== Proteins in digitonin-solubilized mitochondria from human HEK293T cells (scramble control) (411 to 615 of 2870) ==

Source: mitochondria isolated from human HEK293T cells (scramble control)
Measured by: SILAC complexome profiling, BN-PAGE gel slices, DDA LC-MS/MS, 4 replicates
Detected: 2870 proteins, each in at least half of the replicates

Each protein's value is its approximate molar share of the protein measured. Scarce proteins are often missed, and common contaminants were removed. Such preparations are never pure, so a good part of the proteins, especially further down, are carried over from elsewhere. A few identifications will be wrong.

411. MTDH	460 ppm
412. MRPS18B	460 ppm
413. FAHD1	460 ppm
414. NDUFB5	460 ppm
415. LMAN2	450 ppm
416. MT-ND4	450 ppm
417. MRPL38	450 ppm
418. MRPL10	450 ppm
419. PRDX2	450 ppm
420. MMGT1	450 ppm
421. SND1	450 ppm
422. RPS28	450 ppm
423. RAB14	450 ppm
424. MRPL46	450 ppm
425. MRPL53	450 ppm
426. OXCT1	450 ppm
427. MRPS10	450 ppm
428. BCAP31	450 ppm
429. COX6B1	450 ppm
430. MTHFD1L	440 ppm
431. FKBP8	440 ppm
432. EMC7	440 ppm
433. RALB	430 ppm
434. PPA2	430 ppm
435. RHOT2	430 ppm
436. COX20	430 ppm
437. MCU	430 ppm
438. NAXE	430 ppm
439. ALDOA	430 ppm
440. MRPS16	430 ppm
441. TMEM11	430 ppm
442. NDUFS6	430 ppm
443. RPS14	430 ppm
444. CCDC51	430 ppm
445. MRPS24	430 ppm
446. NDUFV2	430 ppm
447. LAMP2	420 ppm
448. ACOT1	420 ppm
449. MRPS30	420 ppm
450. MRPS2	420 ppm
451. SLC38A2	420 ppm
452. PTGES2	420 ppm
453. HSDL1	420 ppm
454. CCDC47	410 ppm
455. MT-CYB	410 ppm
456. ECI2	410 ppm
457. RPS2	410 ppm
458. ARG2	410 ppm
459. RPS20	400 ppm
460. MRPS5	400 ppm
461. PDE12	400 ppm
462. NDUFA12	400 ppm
463. PNPT1	390 ppm
464. RPL4	390 ppm
465. MRPL58	390 ppm
466. NT5DC2	390 ppm
467. DLAT	390 ppm
468. TMEM205	390 ppm
469. SPCS2	390 ppm
470. IPO5	390 ppm
471. RPS5	390 ppm
472. MRPL24	390 ppm
473. TIMM13	390 ppm
474. RMDN3	390 ppm
475. HIBCH	390 ppm
476. SLC25A12	390 ppm
477. HNRNPD	380 ppm
478. NDUFB8	380 ppm
479. NDUFB11	380 ppm
480. BAX	380 ppm
481. DEGS1	370 ppm
482. MRPS12	370 ppm
483. RPL14	370 ppm
484. MRPL14	370 ppm
485. MICOS10	370 ppm
486. RPS3A	370 ppm
487. BCAT2	370 ppm
488. LDHA	370 ppm
489. RPS9	370 ppm
490. IVD	370 ppm
491. SPCS3	370 ppm
492. MRPS21	360 ppm
493. RPLP2	360 ppm
494. SUCLG2	360 ppm
495. MRPL20	360 ppm
496. NDUFB3	360 ppm
497. PSMB2	360 ppm
498. COX7A2L	360 ppm
499. GADD45GIP1	360 ppm
500. MRPL45	360 ppm
501. VAT1	360 ppm
502. RPL27	360 ppm
503. RDH11	360 ppm
504. MARCHF5	360 ppm
505. RALA	360 ppm
506. COA6	350 ppm
507. ATP5MF	350 ppm
508. MRPL3	350 ppm
509. SCO1	350 ppm
510. LARS2	350 ppm
511. RPS19	350 ppm
512. POR	350 ppm
513. ACOX1	350 ppm
514. MRPL32	350 ppm
515. PYCR1	350 ppm
516. APOOL	350 ppm
517. MRPL17	340 ppm
518. DNAJA3	340 ppm
519. CDIPT	340 ppm
520. TIMM17A	340 ppm
521. H3BN98 (40S ribosomal protein S15a)	340 ppm
522. HNRNPA1	340 ppm
523. RCN1	340 ppm
524. ISOC2	340 ppm
525. ACAA2	340 ppm
526. COQ8A	340 ppm
527. SLC25A17	340 ppm
528. ACSL3	330 ppm
529. DHRS4	330 ppm
530. SCARB2	330 ppm
531. MRPL33	330 ppm
532. EMD	330 ppm
533. TIMM29	330 ppm
534. DDRGK1	330 ppm
535. VAMP3	330 ppm
536. EMC2	330 ppm
537. CPT2	330 ppm
538. NUDT19	330 ppm
539. TMEM126A	330 ppm
540. RPS24	330 ppm
541. MRPS11	330 ppm
542. MPST	330 ppm
543. RAB21	330 ppm
544. MT-ND1	330 ppm
545. LBR	330 ppm
546. MRPL54	330 ppm
547. TMEM70	330 ppm
548. MMUT	320 ppm
549. GSTP1	320 ppm
550. EMC3	320 ppm
551. NDUFA2	320 ppm
552. ALDH9A1	320 ppm
553. NIPSNAP3A	320 ppm
554. HM13	320 ppm
555. GNB2	320 ppm
556. RPS4X	320 ppm
557. JAGN1	310 ppm
558. MAVS	310 ppm
559. RPL7A	310 ppm
560. LAMP1	310 ppm
561. SDHD	310 ppm
562. CHCHD1	310 ppm
563. SPTLC1	310 ppm
564. OPA1	310 ppm
565. IBA57	310 ppm
566. AK3	310 ppm
567. HNRNPK	310 ppm
568. ATPAF2	310 ppm
569. ABCB10	310 ppm
570. MTCH1	310 ppm
571. MRPL2	300 ppm
572. ATP6V0D1	300 ppm
573. YWHAZ	300 ppm
574. RPS26	300 ppm
575. MRPL16	300 ppm
576. GLRX5	300 ppm
577. FKBP3	300 ppm
578. PAICS	300 ppm
579. HSP90AA1	300 ppm
580. ALDH3A2	300 ppm
581. MRPL22	300 ppm
582. TMEM65	300 ppm
583. HTRA2	290 ppm
584. CYP51A1	290 ppm
585. GCDH	290 ppm
586. YARS2	290 ppm
587. YBX1	290 ppm
588. SFXN3	290 ppm
589. VKORC1L1	290 ppm
590. CERS2	290 ppm
591. ETFDH	290 ppm
592. SDR39U1	290 ppm
593. RAB8A	290 ppm
594. UQCC2	290 ppm
595. DCXR	290 ppm
596. PEBP1	280 ppm
597. NDUFS5	280 ppm
598. ATP6V1B2	280 ppm
599. SLC39A14	280 ppm
600. YBEY	280 ppm
601. COX6C	280 ppm
602. TXNRD2	280 ppm
603. GDAP1	280 ppm
604. RPL7	280 ppm
605. MRPL55	280 ppm
606. DHX30	280 ppm
607. UGGT1	280 ppm
608. RPS6	280 ppm
609. PEX14	280 ppm
610. RPL19	280 ppm
611. RPL30	280 ppm
612. RPL12	280 ppm
613. HSD17B11	280 ppm
614. UBE2D2	280 ppm
615. ATP6AP1	270 ppm